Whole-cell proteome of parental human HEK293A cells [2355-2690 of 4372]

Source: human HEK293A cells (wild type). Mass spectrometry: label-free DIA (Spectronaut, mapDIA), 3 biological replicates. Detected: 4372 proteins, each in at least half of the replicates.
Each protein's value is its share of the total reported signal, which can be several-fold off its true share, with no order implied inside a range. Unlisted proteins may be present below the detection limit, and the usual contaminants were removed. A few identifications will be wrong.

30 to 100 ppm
- ABCC1
- ABHD12
- ABI2
- ABLIM1
- ACAD11
- ACOT8
- ADPGK
- AFG2A
- AGL
- ALDH5A1
- ANAPC1
- APPL1
- ARHGEF1
- ARIH2
- ARMCX3
- ARPP19
- ASCC1
- ASCC2
- ASPSCR1
- ASRGL1
- ATF7IP
- ATP2C1
- ATP6V1D
- ATP6V1F
- ATXN7L3B
- BCAT1
- BCL10
- BMS1
- C5orf22
- CACUL1
- CARS2
- CCDC117
- CDC123
- CDC16
- CDC23
- CDC45
- CDKAL1
- CDKN2AIPNL
- CEBPZ
- CEP170
- CHD1L
- CHERP
- CHUK
- CIAO1
- CIAO2B
- CLINT1
- CMTR1
- COIL
- COX15
- COX17
- CPSF2
- CRIPT
- CRNKL1
- CTDP1
- CUTC
- CXADR
- DAG1
- DDX39A
- DDX41
- DDX49
- DDX56
- DHPS
- DHX29
- DHX40
- DIMT1
- DIP2B
- DMAP1
- DNAAF10
- DOLPP1
- DPCD
- DPH5
- DPM3
- DPY19L1
- DSG2
- DTYMK
- DUS3L
- DYNC1LI1
- EIF1AD
- EIPR1
- EPHX1
- ERAP1
- ERCC6L
- ETFDH
- EXOC3
- EXOC8
- EXOSC8
- EXT2
- FAM114A2
- FAR1
- FASTKD2
- FTO
- FUNDC2
- FXN
- GABARAPL2
- GAK
- GCSH
- GGCX
- GLA
- GMFB
- GMPPB
- GOLGA3
- GOLM1
- GPD1L
- GPSM1
- HACL1
- HBS1L
- HEATR1
- HECTD3
- HMGA1
- IER3IP1
- IFT74
- IK
- IKBKG
- INTS13
- IRF3
- ISOC2
- JMJD6
- KDM5C
- KGD4
- KIF4A
- KLC4
- KNSTRN
- KRR1
- LAMC1
- LAMTOR4
- LARP4B
- LARS2
- LGALS3BP
- LIPA
- LRCH2
- LRRC1
- LRRFIP1
- LSG1
- LSR
- MACF1
- MAGT1
- MAP2K3
- MAP4K4
- MARCHF5
- MCAM
- MCAT
- MCCC1
- MCRIP1
- MDC1
- MDP1
- MED15
- MED24
- MEMO1
- METTL3
- MICALL1
- MIPEP
- MLH1
- MOCS2
- MON2
- MPDU1
- MPP7
- MPRIP
- MPZL1
- MRPL14
- MRPL15
- MRPL18
- MRPL28
- MRPL34
- MTMR1
- MTR
- MXRA7
- MYL6B
- MYO1C
- MYO1D
- MYOF
- NAA10
- NAPG
- NBN
- NCAM1
- NCBP2AS2
- NCS1
- NDUFS5
- NDUFS7
- NEK7
- NFXL1
- NHERF2
- NIP7
- NLE1
- NOC4L
- NOL9
- NT5C3A
- NT5DC2
- NUCB1
- NUDT3
- NUDT9
- NUP98
- NXF1
- OCLN
- OTUD5
- OXA1L
- PARN
- PDLIM5
- PDZD11
- PES1
- PIGT
- PIK3C3
- PKMYT1
- PLD3
- PLOD1
- PLS1
- PLXNB2
- PML
- POFUT1
- POGLUT2
- POLR1A
- POLR2C
- POLR3A
- PPIE
- PPIP5K2
- PPM1F
- PPP1R18
- PPP3R1
- PPP4R3A
- PREB
- PRKCD
- PRKRA
- PRRC1
- PTK7
- PUM3
- PYCR1
- QSOX2
- RAB32
- RABEPK
- RABIF
- RADX
- RAI14
- RALA
- RALY
- RBBP9
- RBM17
- RDH11
- RELCH
- REPS1
- RIF1
- RP2
- RPL10
- RPL7L1
- RPTOR
- RRP1
- RRP8
- RTCA
- RTF2
- RWDD1
- SCCPDH
- SCD
- SDAD1
- SDHC
- SEC24B
- SEL1L
- SEPTIN10
- SGPL1
- SH2D4A
- SIPA1
- SIRT5
- SKIC3
- SLAIN2
- SLC25A12
- SLC25A17
- SMAP
- SMARCD2
- SMCHD1
- SNTB1
- SNX15
- SNX4
- SORBS3
- SPAG7
- SPR
- SRPK2
- STK4
- STX8
- STXBP1
- STXBP4
- SUGP2
- SURF1
- SVIP
- TACC3
- TARBP2
- TBC1D24
- TBCE
- TBL1XR1
- TBL2
- TBL3
- THEM6
- TIMM17B
- TLE5
- TMA16
- TMEM11
- TMEM192
- TMEM245
- TMEM30A
- TOR1A
- TP53BP1
- TRAF6
- TRAPPC1
- TRAPPC2L
- TRAPPC4
- TRIM33
- TRIM65
- TRMT1
- TRMT2A
- TRMT6
- TSEN15
- TSEN34
- TSPAN3
- TSPAN6
- TST
- TTC19
- TTC9C
- TUBGCP3
- TUBGCP4
- TXNRD2
- UBA6
- UBAP2
- USP25
- USP8
- VKORC1
- VPS25
- VPS35L
- VPS4B
- WAC
- WAPL
- WDR12
- WFS1
- WNK1
- XAB2
- XIAP
- XPNPEP3
- XRN1
- YAP1
- ZFYVE16
- ZNF428